**Rab GDP dissociation inhibitor beta (GDI2), Sus scrofa**

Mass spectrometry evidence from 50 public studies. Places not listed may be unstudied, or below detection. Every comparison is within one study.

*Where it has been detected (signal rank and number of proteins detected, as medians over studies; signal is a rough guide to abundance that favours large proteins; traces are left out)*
  cerebral cortex; no. 68 of 4600 (1 study)
  caudate nucleus; no. 72 of 5100 (1 study)
  kidney; no. 98 of 3300 (1 study)
  jejunum; no. 64 of 1300 (1 study)
  duodenum; no. 120 of 3500 (1 study)
  jejunum (Sus scrofa domesticus with Porcine epidemic diarrhea virus); no. 72 of 1300 (1 study)
  airway leukocytes; no. 100 of 2400 (1 study)
  pancreatic ductal organoids; no. 190 of 8300 (1 study)
  pancreas; no. 170 of 6500 (2 studies, 110 to 240)
  endometrium; no. 160 of 5100 (1 study)
  peripheral blood mononuclear cells; no. 120 of 2800 (1 study)
  stomach pylorus; no. 130 of 3000 (1 study)
  cecum; no. 150 of 3500 (1 study)
  jejunum; no. 150 of 3500 (1 study)
  proximal colon; no. 150 of 3500 (1 study)
  lung lower lobe; no. 150 of 3200 (1 study)
  lung; no. 180 of 4200 (2 studies, 150 to 200)
  distal colon; no. 160 of 3200 (1 study)
  artery; no. 130 of 2100 (1 study)
  lung upper lobe; no. 160 of 2900 (1 study)
  left atrium; no. 220 of 5200 (1 study)
  left ventricle; no. 220 of 5000 (1 study)
  right atrium; no. 220 of 5200 (1 study)
  liver; no. 200 of 3700 (2 studies)
  right ventricle; no. 240 of 5000 (1 study)
  oocytes; no. 140 of 1700 (1 study)
  stomach fundus; no. 190 of 2400 (1 study)
  adenohypophysis; no. 200 of 2600 (1 study)
  breast; no. 190 of 2200 (1 study)
  ileum; no. 250 of 3300 (1 study)
  lung; no. 290 of 4600 (1 study)
  anterior pituitary cells; no. 370 of 6400 (1 study)
  longissimus dorsi muscle; no. 330 of 5100 (1 study)
  fermented sausage (Sus scrofa with Lactococcus lactis); no. 230 of 1900 (1 study)
  skeletal muscle; no. 220 of 1800 (4 studies, 220 to 230)
  skeletal muscle (thigh); no. 270 of 1700 (1 study)
  muscle satellite cells; no. 330 of 2700 (1 study)
  skeletal muscle (upper arm); no. 260 of 1600 (1 study)
  triceps brachii muscle; no. 210 of 950 (1 study)
  biceps femoris muscle; no. 210 of 910 (1 study)
  liver; no. 270 of 1500 (1 study)
  maxillary alveolar bone; no. 150 of 430 (1 study)
  mandibular alveolar bone; no. 140 of 400 (1 study)
  articular cartilage; no. 170 of 520 (1 study)
  sperm; no. 340 of 1500 (2 studies, 230 to 440)
  granulosa cells; no. 540 of 3700 (2 studies, 200 to 870)
  heart left ventricle; no. 460 of 2400 (2 studies, 420 to 490)
  retina; no. 260 of 630 (2 studies, 250 to 260)
  heart; no. 480 of 1700 (3 studies, 320 to 610)
  sperm; no. 500 of 1700 (1 study)
  blood plasma; no. 500 of 1000 (1 study)
  skeletal muscle; no. 460 of 780 (1 study)
  cerebrospinal fluid; no. 490 of 740 (1 study)
  glomerulus; no. 750 of 1400 (1 study)

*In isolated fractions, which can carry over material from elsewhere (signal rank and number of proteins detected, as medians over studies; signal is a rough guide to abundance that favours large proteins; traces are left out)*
  artery, decellularized extracellular matrix; no. 97 of 2400 (1 study)
  seminal plasma, extracellular vesicles; no. 81 of 1500 (4 studies, 59 to 180)
  milk, extracellular vesicles; no. 38 of 280 (1 study)
  kidney, cytosol; no. 110 of 1600 (1 study)
  liver, cytosol; no. 110 of 1300 (1 study)
  gastric parietal cells, tubulovesicles; no. 240 of 2400 (1 study)
  gastric parietal cells, stimulation-associated vesicles; no. 260 of 2400 (1 study)
  liver, microsomes; no. 340 of 1600 (1 study)

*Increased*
  abdominal sepsis with early APRV vs sham laparotomy — blood plasma of female Yorkshire pigs depleted of abundant proteins, 36 h into the experiment — 2.1x (n=4)
  6 months vs 0 months old, small-body Lijiang pigs — longissimus dorsi muscle of small-body Lijiang pigs — 1.6x (n=3)